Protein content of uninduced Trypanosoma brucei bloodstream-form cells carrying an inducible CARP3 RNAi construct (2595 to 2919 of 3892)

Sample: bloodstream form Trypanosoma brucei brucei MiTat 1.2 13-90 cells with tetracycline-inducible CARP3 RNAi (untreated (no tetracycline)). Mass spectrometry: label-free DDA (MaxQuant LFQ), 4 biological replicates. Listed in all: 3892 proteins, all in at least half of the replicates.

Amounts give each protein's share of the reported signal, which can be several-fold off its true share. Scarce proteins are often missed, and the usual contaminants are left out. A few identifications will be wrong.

Rank,Gene,Protein,Share (ppm),Seen in
2595,Tb927.6.3820,"hypothetical protein, conserved",17,4/4
2596,Tb927.11.2440,Tubulin cofactor C domain-containing protein 1,17,4/4
2597,Tb927.5.2500,"hypothetical protein, conserved",17,3/4
2598,Tb927.10.6290,"ATP-dependent DEAD/H RNA helicase, putative",17,4/4
2599,Tb927.5.1490,Eukaryotic translation initiation factor 4 gamma 1,17,3/4
2600,Tb927.8.3780,"MORN repeat, putative",17,4/4
2601,Tb927.4.1710,"rhodanese-like domain containing protein, putative",17,4/4
2602,Tb927.3.1620,"ER-golgi trafficking TRAPP I complex 85 kDa subunit, putative",17,4/4
2603,Tb927.2.3440,"cysteine peptidase, Clan CA, family C51, putative",17,3/4
2604,Tb927.10.13540,"RNA-binding protein, putative",17,4/4
2605,Tb927.1.4680,Kinetochore interacting protein 6,17,4/4
2606,Tb927.5.4060,"Nicastrin, putative",17,4/4
2607,Tb927.11.15640,mitochondrial RNA binding complex 1 subunit,17,3/4
2608,Tb927.6.5110,"damage-specific DNA binding protein, putative",16,4/4
2609,Tb927.4.2500,eukaryotic translation initiation factor 2-alpha kinase 2,16,4/4
2610,Tb927.10.3860,"SNF-7-like protein, putative",16,4/4
2611,Tb927.10.7620,"mitochondrial ATP-dependent zinc metallopeptidase, putative",16,4/4
2612,Tb927.10.13100,Cytokinesis initiation factor 3,16,4/4
2613,Tb927.1.690,Uncharacterized protein,16,3/4
2614,Tb927.9.6310,"ABC transporter, putative",16,4/4
2615,Tb927.10.12990,predicted ankyrin repeat family protein,16,4/4
2616,Tb927.6.4780,"DNA ligase I, putative",16,4/4
2617,Tb927.8.7090,"Component of IIS longevity pathway SMK-1, putative",16,4/4
2618,Tb927.10.920,"Ribosomal protein L1p/L10e family, putative",16,4/4
2619,Tb927.9.12150,"transport protein particle (TRAPP) subunit, putative",16,4/4
2620,Tb927.10.12180,"hypothetical protein, conserved",16,3/4
2621,Tb927.4.3660,"hypothetical protein, conserved",16,4/4
2622,Tb927.7.1870,"hypothetical protein, conserved",16,4/4
2623,Tb927.10.13310,"DNA-directed RNA polymerase I subunit RPB5z, putative",16,4/4
2624,Tb927.7.5670,"hypothetical protein, conserved",16,4/4
2625,Tb927.7.7320,"hypothetical protein, conserved",16,4/4
2626,Tb927.1.540,"DNA-directed RNA polymerase III, putative",16,3/4
2627,Tb927.8.7800,"hypothetical protein, conserved",16,3/4
2628,Tb927.4.2890,"hypothetical protein, conserved",16,4/4
2629,Tb927.3.610,"N-acetyltransferase complex ARD1 subunit, putative",16,4/4
2630,Tb927.11.14890,"DNA polymerase alpha/epsilon subunit B, putative",16,4/4
2631,Tb927.11.9510,"nucleic acid binding protein, putative",16,4/4
2632,Tb927.11.11710,"Putative serine esterase (DUF676), putative",16,4/4
2633,Tb927.5.4470,adenylate cyclase,16,4/4
2634,Tb927.7.7440,"hypothetical protein, conserved",16,3/4
2635,Tb927.9.11800,"MATE efflux family protein, putative",16,3/4
2636,Tb927.11.230,cleavage and polyadenylation specificity factor subunit 2,16,4/4
2637,Tb927.3.4590,"hypothetical protein, conserved",16,4/4
2638,Tb927.10.10320,"dynein light chain Tctex-type, putative",16,4/4
2639,Tb927.2.6070,mitochondrial RNA binding complex 1 subunit,16,4/4
2640,Tb927.8.1300,"hypothetical protein, conserved",16,4/4
2641,Tb927.8.1410,pre-rrna-processing protein tsr1 homolog,16,3/4
2642,Tb927.3.3880,"hypothetical protein, conserved",16,4/4
2643,Tb927.11.12050,"hypothetical protein, conserved",16,4/4
2644,Tb927.7.3820,"hypothetical protein, conserved",16,4/4
2645,Tb927.2.5220,"hypothetical protein, conserved",16,4/4
2646,Tb927.6.3550,"phospholipid-translocating P-type ATPase (flippase), putative",16,4/4
2647,Tb927.8.6810,"STE/STE11 serine/threonine-protein kinase, putative",16,4/4
2648,Tb927.2.400,"retrotransposon hot spot protein 2 (RHS2), putative",16,3/4
2649,Tb927.10.10080,"hypothetical protein, conserved",16,3/4
2650,Tb927.3.4160,"XPC-binding domain/UBA/TS-N domain containing protein, putative",16,4/4
2651,Tb927.11.6720,"mRNA cap guanine-N7 methyltransferase, putative",16,4/4
2652,DHSp,Deoxyhypusine synthase regulatory subunit,16,4/4
2653,Tb927.11.10770,"VHS domain containing protein, putative",16,4/4
2654,Tb927.5.1630,"hypothetical protein, conserved",16,4/4
2655,Tb927.4.4600,mitochondrial ribosomal protein l43,16,4/4
2656,Tb11.v5.0326,"retrotransposon hot spot (RHS) protein, putative",15,4/4
2657,Tb927.11.4540,Nucleoporin NUP48,15,4/4
2658,Tb927.3.2520,"expression site-associated gene 1 (ESAG1) protein, putative",15,4/4
2659,Tb927.11.8430,"hypothetical protein, conserved",15,3/4
2660,Tb927.9.8160,"chaperone protein DnaJ, putative",15,4/4
2661,Tb927.11.15210,"TLR4 regulator and MIR-interacting MSAP, putative",15,4/4
2662,Tb927.10.11030,Archaic translocase of outer membrane 11 kDa subunit,15,3/4
2663,Tb927.11.8790,"target SNARE, putative",15,4/4
2664,Tb927.7.5030,"hypothetical protein, conserved",15,4/4
2665,Tb927.9.12330,"thioredoxin, putative",15,4/4
2666,Tb927.2.6100,"hypothetical protein, conserved",15,4/4
2667,Tb927.2.1800,"DNA polymerase delta catalytic subunit, putative",15,4/4
2668,Tb927.7.4780,"conserved hypothetical protein, putative",15,4/4
2669,Tb927.4.330,"hypothetical protein, conserved",15,4/4
2670,Tb927.10.14090,"transporter, putative",15,4/4
2671,Tb927.11.9790,"calmodulin, putative",15,4/4
2672,Tb927.8.6460,"kinase binding protein CGI-121, putative",15,4/4
2673,Tb927.5.1780,"hypothetical protein, conserved",15,3/4
2674,Tb927.8.3520,"hypothetical protein, conserved",15,4/4
2675,Tb927.10.8850,"A distinct subfamily of CDD/CDA-like deaminases, putative",15,4/4
2676,Tb927.3.2170,"translation elongation factor EF-2, putative",15,3/4
2677,Tb927.10.5830,"hypothetical protein, conserved",15,4/4
2678,Tb927.11.9870,Telomere-associated protein 1,15,4/4
2679,Tb927.10.8890,"kinetoplast DNA-associated protein, putative",15,4/4
2680,Tb927.11.5050,"fumarate hydratase, class I",15,4/4
2681,Tb927.9.7400,"expression site-associated gene 11 (ESAG11) protein, putative",15,4/4
2682,Tb927.10.3470,"Ankyrin repeats (3 copies), putative",15,3/4
2683,Tb927.11.1720,"hypothetical protein, conserved",15,4/4
2684,Tb927.2.2360,"Ankyrin repeats (3 copies)/Zinc finger, C3HC4 type (RING finger), putative",15,3/4
2685,Tb927.11.11100,glucosamine 6-phosphate N-acetyltransferase,15,4/4
2686,Tb927.9.11840,"pre-rRNA-processing protein PNO1, putative",15,4/4
2687,Tb927.5.1030,Iron-sulfur assembly protein 2,15,4/4
2688,Tb927.7.5310,"YEATS family, putative",15,4/4
2689,Tb927.5.990,"hypothetical protein, conserved",15,4/4
2690,Tb927.8.8170,RNA editing mediator complex protein 5,15,4/4
2691,Tb927.9.13340,"Nop53 (60S ribosomal biogenesis), putative",15,3/4
2692,Tb927.10.14110,"13 kDa deflagellation-inducible protein, putative",15,4/4
2693,Tb927.10.15580,"dynein light chain, putative",15,4/4
2694,Tb927.10.11400,"WD domain, G-beta repeat, putative",15,4/4
2695,Tb927.4.4560,"hypothetical protein, conserved",15,4/4
2696,Tb927.4.5120,"hypothetical protein, conserved",15,3/4
2697,Tb927.10.11650,"hypothetical protein, conserved",15,4/4
2698,Tb927.11.13860,"hypothetical protein, conserved",15,3/4
2699,Tb927.10.15410,glycosomal malate dehydrogenase,15,3/4
2700,Tb927.5.2820,"Serine/threonine-protein kinase NEK6, putative",15,4/4
2701,Tb927.8.7930,"receptor-type adenylate cyclase GRESAG 4, putative",15,4/4
2702,Tb11.02.5390b,"mRNA processing protein, putative",15,4/4
2703,Tb927.10.4930,"protein phosphatase 2C, putative",15,4/4
2704,Tb11.v5.0463,"expression site-associated gene (ESAG) protein, putative",15,3/4
2705,Tb927.4.4320,"divalent cation tolerance protein, putative",15,3/4
2706,Tb927.10.6150,"neurobeachin/beige protein, putative",15,4/4
2707,Tb927.11.12860,"cAMP response protein, putative",15,3/4
2708,Tb927.11.6970,NADH-cytochrome b5 reductase-like protein,15,4/4
2709,Tb927.11.14920,"hypothetical protein, conserved",14,4/4
2710,Tb927.2.5200,"hypothetical protein, conserved",14,3/4
2711,Tb927.11.7180,"MORN repeat, putative",14,4/4
2712,Tb927.6.2190,"hypothetical protein, conserved",14,4/4
2713,Tb927.5.4410,"hypothetical protein, conserved",14,4/4
2714,Tb927.11.12750,cleavage and polyadenylation specificity factor 30 kDa subunit,14,3/4
2715,Tb927.2.1120,"retrotransposon hot spot protein 4 (RHS4), point mutation",14,3/4
2716,Tb927.8.7470,"hypothetical protein, conserved",14,4/4
2717,Tb927.1.1790,PIN domain-containing protein,14,4/4
2718,Tb927.11.4170,"kinetoplastid-specific dual specificity phosphatase, putative",14,4/4
2719,Tb927.2.6320,"adenosine transporter 2, putative",14,3/4
2720,Tb927.7.2970,"ATP-dependent DEAD/H RNA helicase, putative",14,3/4
2721,Tb927.11.1440,"hypothetical protein, conserved",14,3/4
2722,Tb927.7.510,"hypothetical protein, conserved",14,4/4
2723,Tb927.11.360,"ATP-binding protein, putative",14,4/4
2724,Tb927.11.13580,ubiquinone biosynthesis protein-like protein,14,4/4
2725,Tb927.11.11600,"hypothetical protein, conserved",14,4/4
2726,Tb927.8.8180,RNA editing mediator complex protein 4,14,4/4
2727,Tb927.7.1380,"hypothetical protein, conserved",14,4/4
2728,Tb927.3.4580,"hypothetical protein, conserved",14,4/4
2729,Tb927.8.3280,"Beta-lactamase superfamily domain containing protein, putative",14,4/4
2730,Tb927.9.1720,"peroxisomal membrane protein 4, putative",14,4/4
2731,Tb927.4.5130,"KH domain/Domain of unknown function (DUF1771)/Smr domain containing protein, putative",14,4/4
2732,Tb927.11.8250,"hypothetical protein, conserved",14,4/4
2733,Tb927.11.9070,"palmitoyl acyltransferase 4, putative",14,4/4
2734,Tb927.7.1240,Sphingosine kinase,14,4/4
2735,Tb927.10.7700,ATP-binding cassette protein subfamily G,14,4/4
2736,Tb927.4.4060,"hypothetical protein, conserved",14,4/4
2737,Tb927.9.2390,"hypothetical protein, conserved",14,4/4
2738,Tb927.11.8290,"DIS3-like exonuclease, putative",14,4/4
2739,Tb927.11.7570,"ATP-grasp domain containing protein, putative",14,4/4
2740,Tb927.8.8070,conserved protein,14,4/4
2741,Tb927.10.4270,"coatomer subunit zeta, putative",14,3/4
2742,Tb927.7.4550,Mitochondrial ribosomal protein L7/L12,14,3/4
2743,Tb927.3.1080,Present in the outer mitochondrial membrane proteome 23,14,3/4
2744,Tb927.10.11380,"hypothetical protein, conserved",14,3/4
2745,Tb927.7.3360,farnesyl pyrophosphate synthase,14,4/4
2746,Tb927.8.6770,"WD domain, G-beta repeat, putative",14,3/4
2747,H2F1,REH2-associated factor 1,14,4/4
2748,Tb927.9.10640,"synaptojanin (N-terminal domain), putative",14,4/4
2749,Tb927.11.6090,"tatD related deoxyribonuclease, putative",14,4/4
2750,Tb927.10.8210,,14,3/4
2751,Tb927.8.6210,"phosphatidylinositol 3-kinase, putative",14,3/4
2752,Tb927.10.5000,"hypothetical protein, conserved",14,4/4
2753,Tb927.9.2600,"hypothetical protein, conserved",14,4/4
2754,Tb927.2.5070,"hypothetical protein, conserved",14,3/4
2755,Tb927.10.10350,"STE/STE11 serine/threonine-protein kinase, putative",14,4/4
2756,Tb927.11.10860,20S-pre-rRNA D-site endonuclease NOB1,14,4/4
2757,Tb927.10.8900,choline/ethanolamine phosphotransferase (CEPT),14,4/4
2758,Tb927.11.11150,U5 snRNP-specific 40 kDa protein,14,4/4
2759,Tb927.11.8900,"DPCD protein family, putative",14,3/4
2760,Tb927.3.970,"Mitochondrial SSU ribosomal protein, putative",14,4/4
2761,Tb11.v5.0829,"variant surface glycoprotein (VSG, atypical), putative",14,3/4
2762,Tb927.8.4160,"hypothetical protein, conserved",14,4/4
2763,Tb927.6.1440,"LSU ribosomal protein, mitochondrial, putative",14,4/4
2764,Tb927.8.2590,Basal body protein,14,4/4
2765,Tb927.7.5190,"hypothetical protein, conserved",14,4/4
2766,Tb927.10.11180,"Ubiquitin-like modifier-activating enzyme ATG7, putative",14,4/4
2767,Tb927.9.2550,"Domain of unknown function (DUF4457), putative",14,3/4
2768,Tb927.11.8860,"CEP76 C2 domain containing protein, putative",14,4/4
2769,Tb927.9.6350,"inositol-1(or 4)-monophosphatase, putative",14,3/4
2770,Tb927.6.3140,Ubiquitin-like protein 11,14,4/4
2771,Tb927.3.1400,Alpha-tubulin N-acetyltransferase,14,3/4
2772,Tb927.8.5030,"transport protein particle (TRAPP) component, Bet3, putative",14,3/4
2773,Tb927.9.2020,"60S ribosomal protein L38, putative",14,3/4
2774,Tb927.11.850,"Atypical serine/threonine protein kinase BUD32, putative",14,4/4
2775,Tb927.10.5430,"Flagellar C1a complex subunit C1a-32, putative",14,3/4
2776,Tb927.7.3430,"cyclophilin-type peptidyl-prolyl cis-trans isomerase, putative",14,4/4
2777,Tb927.10.5690,"procyclin-associated gene 2 (PAG2) protein, putative",13,4/4
2778,Tb927.11.16100,"ubiquitin carboxyl-terminal hydrolase, putative",13,4/4
2779,Tb927.11.6980,"Phosphoenolpyruvate carboxykinase, related",13,4/4
2780,Tb927.9.13280,Double RNA binding domain protein 9,13,4/4
2781,Tb927.3.2110,Mitochondrial import inner membrane translocase subunit TIM50,13,4/4
2782,Tb927.7.6450,"tRNA-dihydrouridine synthase 3, putative",13,4/4
2783,Tb927.7.6930,"ATPase, putative",13,4/4
2784,Tb927.11.4160,predicted C2 domain protein,13,4/4
2785,Tb927.6.3540,"zinc-finger protein, conserved",13,3/4
2786,Tb927.11.16340,"Importin-beta N-terminal domain/HEAT-like repeat, putative",13,4/4
2787,Tb927.9.1680,"Lys-63-specific deubiquitinase BRCC36, putative",13,3/4
2788,Tb927.4.3310,"TPR repeat/SET domain containing protein, putative",13,3/4
2789,Tb927.11.7710,"Gp63-1 surface protease homolog, putative",13,4/4
2790,Tb927.9.10500,"HAD hydrolase, TIGR01456 family/HAD hydrolase, family IIA, putative",13,4/4
2791,Tb927.3.5270,"DNA-directed RNA polymerases II subunit, putative",13,3/4
2792,Tb927.5.1540,"hypothetical protein, conserved",13,3/4
2793,Tb927.10.7610,"NADH-ubiquinone oxidoreductase complex I subunit, putative",13,4/4
2794,Tb927.3.1960,"hypothetical protein, conserved",13,4/4
2795,Tb927.8.6270,"hypothetical protein, conserved",13,3/4
2796,Tb927.11.2860,"hypothetical protein, conserved",13,3/4
2797,Tb927.7.1560,"TPR repeat, putative",13,4/4
2798,Tb927.10.9400,splicing factor 1,13,4/4
2799,Tb927.7.840,"Mitochondrial ATP synthase subunit, putative",13,4/4
2800,Tb927.3.3370,"hypothetical protein, conserved",13,4/4
2801,Tb927.5.840,Nucleolar protein 111,13,3/4
2802,Tb927.10.11660,"hypothetical protein, conserved",13,4/4
2803,Tb927.10.16150,"ATP-dependent zinc metallopeptidase, putative",13,4/4
2804,Tb927.10.5200,"hypothetical protein, conserved",13,4/4
2805,Tb927.6.3220,"hypothetical protein, conserved",13,4/4
2806,Tb927.10.850,"hook complex protein, conserved",13,4/4
2807,Tb927.9.4850,"leucine-rich repeat protein (LRRP), putative",13,4/4
2808,Tb927.3.1600,Mitochondrial import inner membrane translocase subunit 10,13,4/4
2809,Tb927.7.1220,"hypothetical protein, conserved",13,3/4
2810,Tb927.10.1860,"hypothetical protein, conserved",13,4/4
2811,Tb927.11.2210,"diacylglycerol acyltransferase, putative",13,4/4
2812,Tb927.3.3950,"hypothetical protein, conserved",13,4/4
2813,Tb927.8.5950,"mitogen-activated protein kinase kinase 4, putative",13,4/4
2814,Tb927.11.10570,"LSU ribosomal protein, mitochondrial, putative",13,4/4
2815,Tb927.5.1080,"RNA-binding protein, putative",13,4/4
2816,Tb927.2.3660,"paraflagellar rod component, putative",13,4/4
2817,Tb927.11.10750,"pre-mRNA-splicing factor CWC22, putative",13,4/4
2818,Tb927.7.6650,"Colon cancer-associated protein Mic1-like, putative",13,3/4
2819,Tb11.v5.0507,"hypothetical protein, conserved",13,4/4
2820,Tb927.10.1800,"methyltransferase domain containing protein, putative",13,4/4
2821,Tb927.11.7960,kinetoplast poly(A) polymerase 1,13,4/4
2822,Tb927.10.7510,"chromatin binding protein, putative",13,4/4
2823,Tb927.8.3460,"Ring finger domain containing protein, putative",13,4/4
2824,Tb927.8.3490,"Gryzun, putative trafficking through Golgi, putative",13,4/4
2825,Tb927.6.4330,telomere-associated protein,13,4/4
2826,Tb927.10.660,"2-oxoisovalerate dehydrogenase alpha subunit, putative",13,4/4
2827,Tb927.11.1360,"zinc-finger of a C2HC-type, putative",13,3/4
2828,Tb927.4.4190,"C2 domain containing protein, putative",13,4/4
2829,Tb927.10.4820,"hypothetical protein, conserved",13,4/4
2830,Tb927.11.1180,"cdc2-related kinase 6, putative",13,3/4
2831,Tb927.3.4260,Acetyl-CoA hydrolase,13,4/4
2832,Tb927.9.7430,"variant surface glycoprotein (VSG)-related, putative",13,3/4
2833,Tb927.9.13240,"hypothetical protein, conserved",13,3/4
2834,Tb927.8.7790,"zinc finger domain, LSD1 subclass, putative",13,4/4
2835,Tb927.3.3140,"hypothetical protein, conserved",13,4/4
2836,Tb927.8.2570,"hypothetical protein, conserved",13,4/4
2837,Tb927.10.4440,predicted SAP domain protein,13,4/4
2838,Tb927.10.3970,"hypothetical protein, conserved",13,3/4
2839,Tb927.11.12630,"hypothetical protein, conserved",13,4/4
2840,Tb927.3.2030,"acylphosphatase, putative",13,4/4
2841,Tb927.10.8660,"Fis1 C-terminal tetratricopeptide repeat, putative",12,4/4
2842,Tb927.10.5640,"Gem-associated protein 2, putative",12,4/4
2843,Tb927.9.10650,hypothetical protein,12,4/4
2844,Tb11.v5.0853,"Vacuolar sorting protein 9 (VPS9) domain containing protein, putative",12,4/4
2845,Tb927.11.12590,"Der1-like family, putative",12,3/4
2846,Tb927.10.7390,"PHF5-like protein, putative",12,3/4
2847,Tb927.11.1290,"hypothetical protein, conserved",12,4/4
2848,Tb927.11.12830,"acyl-CoA binding protein, putative",12,4/4
2849,Tb927.7.210,"Proline dehydrogenase, mitochondrial",12,4/4
2850,Tb927.4.800,"target of rapamycin kinase 3, putative",12,4/4
2851,Tb927.6.2120,"hypothetical protein, conserved",12,4/4
2852,Tb927.10.1960,"hypothetical protein, conserved",12,4/4
2853,Tb927.11.6010,"conserved protein, unknown function",12,3/4
2854,Tb927.9.6650,"tRNA synthetases class II (A)/Threonyl and Alanyl tRNA synthetase second additional domain containing protein, putative",12,4/4
2855,Tb927.11.16600,exosome-associated protein 2,12,3/4
2856,Tb927.7.4670,ribosomal RNA processing protein 4,12,4/4
2857,Tb927.11.11160,Low-affinity phosphate transporter PHO91 (fragment),12,4/4
2858,Tb927.9.3650,Kinesin-13 1,12,3/4
2859,Tb927.3.2280,"vacuolar sorting protein 33 , putative",12,4/4
2860,Tb927.10.4470,Uncharacterized protein,12,4/4
2861,Tb927.7.6210,"hypothetical protein, conserved",12,3/4
2862,Tb927.11.2530,"Mitochondrial SSU ribosomal protein, putative",12,4/4
2863,Tb927.10.9260,"hypothetical protein, conserved",12,4/4
2864,Tb927.11.6350,"AAA ATPase, putative",12,4/4
2865,Tb927.3.760,"hypothetical protein, conserved",12,3/4
2866,Tb927.3.1770,"leucine-rich repeat protein (LRRP), putative",12,3/4
2867,Tb927.8.6830,"kinesin, putative",12,4/4
2868,Tb927.4.3390,"tuzin, putative",12,3/4
2869,Tb927.7.5910,Autophagy-related protein 8.2,12,4/4
2870,Tb927.11.9270,differentiation inhibitory kinase,12,4/4
2871,Tb927.8.6510,"ubiquitin-protein ligase, putative",12,4/4
2872,Tb927.11.9290,Flagellum attachment zone protein 20,12,3/4
2873,Tb927.4.4350,"emp24/gp25L/p24 family/GOLD, putative",12,3/4
2874,Tb927.10.11450,"TFIIF-stimulated CTD phosphatase, putative",12,4/4
2875,Tb927.8.4610,Ras-related protein RabX1,12,3/4
2876,Tb927.3.4770,leucine-rich repeat-containing protein,12,3/4
2877,Tb927.10.13610,"zinc-finger of a C2HC-type/Double zinc ribbon, putative",12,4/4
2878,Tb927.11.11660,conserved protein,12,3/4
2879,Tb927.11.13840,"hypothetical protein, conserved",12,4/4
2880,Tb927.8.6620,"hypothetical protein, conserved",12,3/4
2881,Tb927.11.1670,cysteine desulfurase,12,4/4
2882,Tb927.5.3430,"ubiquitin-activating enzyme E1, putative",12,4/4
2883,Tb927.3.3230,"NOL1/NOP2/sun family, putative",12,3/4
2884,Tb927.10.4460,"leucine carboxyl methyltransferase, putative",12,3/4
2885,Tb927.2.3620,"GTP-binding elongation factor Tu family, putative",12,4/4
2886,Tb927.8.2950,"hypothetical protein, conserved",12,4/4
2887,Tb927.10.13550,"hypothetical protein, conserved",12,4/4
2888,Tb927.2.2880,"TPR repeat/Tetratricopeptide repeat, putative",12,3/4
2889,Tb927.10.10330,Anaphase-promoting complex subunit CDC27,12,3/4
2890,Tb927.10.15870,"RNA binding protein, putative",12,4/4
2891,Tb927.11.290,"Phosphatase and tensin homolog, putative",12,3/4
2892,Tb927.5.3750,"RNA-binding protein, putative",12,4/4
2893,Tb927.11.12970,"hypothetical protein, conserved",12,4/4
2894,Tb927.10.5130,"Protein C21orf2 homolog, putative",12,4/4
2895,Tb927.11.4350,SUMO-interacting motif-containing protein,12,4/4
2896,Tb927.11.7702,U6 snRNA-associated Sm-like protein LSm5,12,3/4
2897,Tb927.10.15700,"hypothetical protein, conserved",12,3/4
2898,Tb927.10.7920,"hypothetical protein, conserved",12,3/4
2899,Tb927.1.3400,Uncharacterized protein,12,4/4
2900,Tb927.10.9770,gamma-tubulin complex component 2,12,4/4
2901,Tb927.9.9960,"katanin P80 subunit, putative",12,4/4
2902,Tb927.10.930,"hypothetical protein, conserved",12,3/4
2903,Tb927.8.6080,"Glycerophosphoryl diester phosphodiesterase family, putative",12,3/4
2904,Tb927.8.7210,"hypothetical protein, conserved",12,4/4
2905,Tb927.8.5520,"hypothetical protein, conserved",12,3/4
2906,Tb927.11.13200,"LEM3 (ligand-effect modulator 3) family / CDC50 family, putative",11,3/4
2907,Tb927.6.3920,"hypothetical protein, conserved",11,4/4
2908,Tb927.4.2220,"TPR-repeat-containing chaperone protein DNAJ, putative",11,4/4
2909,Tb927.11.3850,"AMP deaminase, putative",11,4/4
2910,Tb927.3.2070,"hypothetical protein, conserved",11,4/4
2911,Tb927.6.2560,"hypothetical protein, conserved",11,4/4
2912,Tb927.8.7940,"receptor-type adenylate cyclase GRESAG 4, putative",11,4/4
2913,Tb927.11.13450,"hypothetical protein, conserved",11,3/4
2914,Tb927.5.2540,"Organic solute transport protein 1, putative",11,3/4
2915,Tb927.8.3820,Stress granule protein,11,3/4
2916,Tb927.3.4380,"sorting assembly machinery 50 kDa subunit, putative",11,4/4
2917,Tb927.2.370,"retrotransposon hot spot protein 1 (RHS1), putative",11,3/4
2918,Tb927.10.4600,predicted SET domain protein,11,4/4
2919,Tb927.9.4370,"GTPase activating protein, putative",11,4/4